## RCSD1 – CapZ-interacting protein in Bos taurus

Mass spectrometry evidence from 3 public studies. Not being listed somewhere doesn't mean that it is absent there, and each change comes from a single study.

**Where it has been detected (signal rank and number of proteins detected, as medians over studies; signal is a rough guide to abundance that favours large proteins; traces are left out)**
* granulosa cells	#1400 of 4100 (1 study)
* testis	#1600 of 4400 (1 study)
* milk somatic cells	#1000 of 1500 (1 study)